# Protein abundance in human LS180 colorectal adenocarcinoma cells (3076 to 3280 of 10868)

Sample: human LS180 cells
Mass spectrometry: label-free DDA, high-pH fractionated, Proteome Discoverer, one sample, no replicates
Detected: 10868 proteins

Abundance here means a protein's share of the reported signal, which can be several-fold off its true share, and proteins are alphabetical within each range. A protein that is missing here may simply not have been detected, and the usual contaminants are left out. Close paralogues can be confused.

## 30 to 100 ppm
ADA – Adenosine deaminase [P00813]
AFTPH – Aftiphilin [Q6ULP2]
ALAD – Delta-aminolevulinic acid dehydratase [P13716]
ANKZF1 – tRNA endonuclease ANKZF1 [Q9H8Y5]
AP2S1 – AP-2 complex subunit sigma [P53680]
APLP2 – Amyloid beta precursor like protein 2 [Q06481]
ARHGAP21 – Rho GTPase-activating protein 21 [Q5T5U3]
ARID4A – AT-rich interactive domain-containing protein 4A [P29374]
ARL3 – ADP-ribosylation factor-like protein 3 [P36405]
ARMC6 – Armadillo repeat-containing protein 6 [Q6NXE6]
ASMTL – Probable bifunctional dTTP/UTP pyrophosphatase/methyltransferase protein [O95671]
ATPAF1 – ATP synthase mitochondrial F1 complex assembly factor 1 [Q5TC12]
ATR – Serine/threonine-protein kinase ATR [Q13535]
AUH – Methylglutaconyl-CoA hydratase, mitochondrial [Q13825]
BCR – Breakpoint cluster region protein [P11274]
BIN1 – Myc box-dependent-interacting protein 1 [O00499]
BNIP1 – Vesicle transport protein SEC20 [Q12981]
C2CD5 – C2 domain-containing protein 5 [Q86YS7]
CANT1 – Soluble calcium-activated nucleotidase 1 [Q8WVQ1]
CASZ1 – Zinc finger protein castor homolog 1 [Q86V15]
CCDC12 – Coiled-coil domain-containing protein 12 [Q8WUD4]
CCNT1 – Cyclin-T1 [O60563]
CCS – Copper chaperone for superoxide dismutase [O14618]
CDC27 – Cell division cycle protein 27 homolog [P30260]
CDCP1 – CUB domain-containing protein 1 [Q9H5V8]
CDH17 – Cadherin-17 [Q12864]
CDK2 – Cyclin-dependent kinase 2 [P24941]
CDK5RAP2 – CDK5 regulatory subunit-associated protein 2 [Q96SN8]
CDK6 – Cyclin-dependent kinase 6 [Q00534]
CERS2 – Ceramide synthase 2 [Q96G23]
CGGBP1 – CGG triplet repeat-binding protein 1 [Q9UFW8]
CLCN3 – H(+)/Cl(-) exchange transporter 3 [P51790]
CNNM4 – Metal transporter CNNM4 [Q6P4Q7]
COPS7A – COP9 signalosome complex subunit 7a [Q9UBW8]
CPSF4 – Cleavage and polyadenylation specificity factor subunit 4 [O95639]
DCAF7 – DDB1- and CUL4-associated factor 7 [P61962]
DCAF8 – DDB1- and CUL4-associated factor 8 [Q5TAQ9]
DDX55 – ATP-dependent RNA helicase DDX55 [Q8NHQ9]
DHFR – Dihydrofolate reductase [P00374]
DHRS11 – Dehydrogenase/reductase SDR family member 11 [Q6UWP2]
DOCK5 – Dedicator of cytokinesis protein 5 [Q9H7D0]
ECT2 – Protein ECT2 [Q9H8V3]
EEF2K – Eukaryotic elongation factor 2 kinase [O00418]
EGLN1 – Egl nine homolog 1 [Q9GZT9]
EHBP1L1 – EH domain-binding protein 1-like protein 1 [Q8N3D4]
EIF2B4 – Translation initiation factor eIF2B subunit delta [Q9UI10]
EPHB4 – Ephrin type-B receptor 4 [P54760]
ERAP1 – Endoplasmic reticulum aminopeptidase 1 [Q9NZ08]
ERI1 – 3'-5' exoribonuclease 1 [Q8IV48]
ERMP1 – Endoplasmic reticulum metallopeptidase 1 [Q7Z2K6]
FADS2 – Acyl-CoA 6-desaturase [O95864]
FAM114A2 – Protein FAM114A2 [Q9NRY5]
FAM3C – Protein FAM3C [Q92520]
FAR2 – Fatty acyl-CoA reductase 2 [Q96K12]
FIP1L1 – Pre-mRNA 3'-end-processing factor FIP1 [Q6UN15]
FOCAD – Focadhesin [Q5VW36]
GALNT3 – Polypeptide N-acetylgalactosaminyltransferase 3 [Q14435]
GBA1 – Lysosomal acid glucosylceramidase [P04062]
GINS4 – DNA replication complex GINS protein SLD5 [Q9BRT9]
GMIP – GEM-interacting protein [Q9P107]
GOLGA1 – Golgin subfamily A member 1 [Q92805]
GOSR1 – Golgi SNAP receptor complex member 1 [O95249]
GUF1 – Translation factor GUF1, mitochondrial [Q8N442]
H6PD – GDH/6PGL endoplasmic bifunctional protein [O95479]
HAUS6 – HAUS augmin-like complex subunit 6 [Q7Z4H7]
HINT2 – Adenosine 5'-monophosphoramidase HINT2 [Q9BX68]
HPCAL1 – Hippocalcin-like protein 1 [P37235]
HSD17B8 – (3R)-3-hydroxyacyl-CoA dehydrogenase [Q92506]
ICAM1 – Intercellular adhesion molecule 1 [P05362]
IL18 – Interleukin-18 [Q14116]
IMP3 – U3 small nucleolar ribonucleoprotein protein IMP3 [Q9NV31]
INPP1 – Inositol polyphosphate 1-phosphatase [P49441]
JAK1 – Tyrosine-protein kinase JAK1 [P23458]
KIF13A – Kinesin-like protein KIF13A [Q9H1H9]
KIF1B – Kinesin-like protein KIF1B [O60333]
KYAT3 – Kynurenine--oxoglutarate transaminase 3 [Q6YP21]
LEMD2 – LEM domain-containing protein 2 [Q8NC56]
LIMD1 – LIM domain-containing protein 1 [Q9UGP4]
LRRC1 – Leucine-rich repeat-containing protein 1 [Q9BTT6]
LSM8 – U6 snRNA-associated Sm-like protein LSm8 [O95777]
LYN – Tyrosine-protein kinase Lyn [P07948]
LZIC – Protein LZIC [Q8WZA0]
M6PR – Cation-dependent mannose-6-phosphate receptor [P20645]
MAPRE2 – Microtubule-associated protein RP/EB family member 2 [Q15555]
MED23 – Mediator of RNA polymerase II transcription subunit 23 [Q9ULK4]
MET – Hepatocyte growth factor receptor [P08581]
MFN2 – Mitofusin-2 [O95140]
MIOS – GATOR2 complex protein MIOS [Q9NXC5]
MMTAG2 – Multiple myeloma tumor-associated protein 2 [Q9BU76]
MON2 – Protein MON2 homolog [Q7Z3U7]
MRPL21 – Large ribosomal subunit protein bL21m [Q7Z2W9]
MRPL30 – Large ribosomal subunit protein uL30m [Q8TCC3]
MRPL40 – Large ribosomal subunit protein mL40 [Q9NQ50]
MRPL46 – Large ribosomal subunit protein mL46 [Q9H2W6]
MTCH1 – Mitochondrial carrier homolog 1 [Q9NZJ7]
MTCL1 – Microtubule cross-linking factor 1 [Q9Y4B5]
MYCBP – c-Myc-binding protein [Q99417]
MYO19 – Unconventional myosin-XIX [Q96H55]
NCK1 – SH2/SH3 adapter protein NCK1 [P16333]
NCKIPSD – NCK-interacting protein with SH3 domain [Q9NZQ3]
NFIX – Nuclear factor 1 X-type [Q14938]
NIT1 – Deaminated glutathione amidase [Q86X76]
NMRAL1 – NmrA-like family domain-containing protein 1 [Q9HBL8]
NOP9 – Nucleolar protein 9 [Q86U38]
NSD2 – Histone-lysine N-methyltransferase NSD2 [O96028]
NUCKS1 – Nuclear ubiquitous casein and cyclin-dependent kinase substrate 1 [Q9H1E3]
OTUD4 – OTU domain-containing protein 4 [Q01804]
OTUD6B – Deubiquitinase OTUD6B [Q8N6M0]
OXA1L – Mitochondrial inner membrane protein OXA1L [Q15070]
P3H1 – Prolyl 3-hydroxylase 1 [Q32P28]
PARG – Poly(ADP-ribose) glycohydrolase [Q86W56]
PATJ – InaD-like protein [Q8NI35]
PAWR – PRKC apoptosis WT1 regulator protein [Q96IZ0]
PAXBP1 – PAX3- and PAX7-binding protein 1 [Q9Y5B6]
PELO – Protein pelota homolog [Q9BRX2]
PEX19 – Peroxisomal biogenesis factor 19 [P40855]
PHF14 – PHD finger protein 14 [O94880]
PI4KA – Phosphatidylinositol 4-kinase alpha [P42356]
PIK3C3 – Phosphatidylinositol 3-kinase catalytic subunit type 3 [Q8NEB9]
PITPNA – Phosphatidylinositol transfer protein alpha isoform [Q00169]
PLA2G4A – Cytosolic phospholipase A2 [P47712]
PNKP – Bifunctional polynucleotide phosphatase/kinase [Q96T60]
POLR2C – DNA-directed RNA polymerase II subunit RPB3 [P19387]
POLR3C – DNA-directed RNA polymerase III subunit RPC3 [Q9BUI4]
PPFIBP2 – Liprin-beta-2 [Q8ND30]
PPP1R13L – RelA-associated inhibitor [Q8WUF5]
PPP1R3E – Protein phosphatase 1 regulatory subunit 3E [Q9H7J1]
PRKD2 – Serine/threonine-protein kinase D2 [Q9BZL6]
PRORP – Mitochondrial ribonuclease P catalytic subunit [O15091]
PRPF38B – Pre-mRNA-splicing factor 38B [Q5VTL8]
PRPSAP1 – Phosphoribosyl pyrophosphate synthase-associated protein 1 [Q14558]
PURA – Transcriptional activator protein Pur-alpha [Q00577]
PWP1 – Periodic tryptophan protein 1 homolog [Q13610]
QRSL1 – Glutamyl-tRNA(Gln) amidotransferase subunit A, mitochondrial [Q9H0R6]
RAB32 – Ras-related protein Rab-32 [Q13637]
RALB – Ras-related protein Ral-B [P11234]
RANBP9 – Ran-binding protein 9 [Q96S59]
RBFOX2 – RNA binding protein fox-1 homolog 2 [O43251]
RBM19 – Probable RNA-binding protein 19 [Q9Y4C8]
RCC1L – RCC1-like G exchanging factor-like protein [Q96I51]
RCOR1 – REST corepressor 1 [Q9UKL0]
REL – Proto-oncogene c-Rel [Q04864]
RIN1 – Ras and Rab interactor 1 [Q13671]
RNF126 – E3 ubiquitin-protein ligase RNF126 [Q9BV68]
RNF214 – RING finger protein 214 [Q8ND24]
RP2 – Protein XRP2 [O75695]
RPF1 – Ribosome production factor 1 [Q9H9Y2]
RPP40 – Ribonuclease P protein subunit p40 [O75818]
RPS6KA5 – Ribosomal protein S6 kinase alpha-5 [O75582]
RPUSD2 – Pseudouridylate synthase RPUSD2 [Q8IZ73]
RRP7A – Ribosomal RNA-processing protein 7 homolog A [Q9Y3A4]
RSF1 – Remodeling and spacing factor 1 [Q96T23]
SAR1A – Small COPII coat GTPase SAR1A [Q9NR31]
SARG – Specifically androgen-regulated gene protein [Q9BW04]
SELENOH – Selenoprotein H [Q8IZQ5]
SENP3 – Sentrin-specific protease 3 [Q9H4L4]
SEPTIN10 – Septin-10 [Q9P0V9]
SETX – Probable helicase senataxin [Q7Z333]
SH2D4A – SH2 domain-containing protein 4A [Q9H788]
SH3BGRL – Adapter SH3BGRL [O75368]
SH3BGRL2 – SH3 domain-binding glutamic acid-rich-like protein 2 [Q9UJC5]
SH3BP4 – SH3 domain-binding protein 4 [Q9P0V3]
SHC1 – SHC-transforming protein 1 [P29353]
SLAIN2 – SLAIN motif-containing protein 2 [Q9P270]
SLC16A3 – Monocarboxylate transporter 4 [O15427]
SLC1A4 – Neutral amino acid transporter A [P43007]
SLC30A1 – Proton-coupled zinc antiporter SLC30A1 [Q9Y6M5]
SLC39A14 – Metal cation symporter ZIP14 [Q15043]
SMAD4 – Mothers against decapentaplegic homolog 4 [Q13485]
SMC6 – Structural maintenance of chromosomes protein 6 [Q96SB8]
SPAG5 – Sperm-associated antigen 5 [Q96R06]
SPATA2 – Spermatogenesis-associated protein 2 [Q9UM82]
SPATS2 – Spermatogenesis-associated serine-rich protein 2 [Q86XZ4]
SPCS1 – Signal peptidase complex subunit 1 [Q9Y6A9]
STX18 – Syntaxin-18 [Q9P2W9]
SURF6 – Surfeit locus protein 6 [O75683]
SUZ12 – Polycomb protein SUZ12 [Q15022]
TACC3 – Transforming acidic coiled-coil-containing protein 3 [Q9Y6A5]
TEP1 – Telomerase protein component 1 [Q99973]
TFB1M – Dimethyladenosine transferase 1, mitochondrial [Q8WVM0]
TIGAR – Fructose-2,6-bisphosphatase TIGAR [Q9NQ88]
TIMM8B – Mitochondrial import inner membrane translocase subunit Tim8 B [Q9Y5J9]
TMEM63A – Mechanosensitive cation channel TMEM63A [O94886]
TNRC6B – Trinucleotide repeat-containing gene 6B protein [Q9UPQ9]
TPRN – Taperin [Q4KMQ1]
TRAPPC3 – Trafficking protein particle complex subunit 3 [O43617]
TSEN54 – tRNA-splicing endonuclease subunit Sen54 [Q7Z6J9]
TXNRD2 – Thioredoxin reductase 2, mitochondrial [Q9NNW7]
UAP1 – UDP-N-acetylhexosamine pyrophosphorylase [Q16222]
UBQLN2 – Ubiquilin-2 [Q9UHD9]
UFC1 – Ubiquitin-fold modifier-conjugating enzyme 1 [Q9Y3C8]
UQCRQ – Cytochrome b-c1 complex subunit 8 [O14949]
VPS51 – Vacuolar protein sorting-associated protein 51 homolog [Q9UID3]
WDR11 – WD repeat-containing protein 11 [Q9BZH6]
WDR6 – tRNA (34-2'-O)-methyltransferase regulator WDR6 [Q9NNW5]
WWP1 – NEDD4-like E3 ubiquitin-protein ligase WWP1 [Q9H0M0]
XRN1 – 5'-3' exoribonuclease 1 [Q8IZH2]
YES1 – Tyrosine-protein kinase Yes [P07947]
ZC3H13 – Zinc finger CCCH domain-containing protein 13 [Q5T200]
ZC3H7A – Zinc finger CCCH domain-containing protein 7A [Q8IWR0]
ZC3H7B – Zinc finger CCCH domain-containing protein 7B [Q9UGR2]
ZFPL1 – Zinc finger protein-like 1 [O95159]
ZMYM4 – Zinc finger MYM-type protein 4 [Q5VZL5]
ZNF217 – Zinc finger protein 217 [O75362]
ZNF24 – Zinc finger protein 24 [P17028]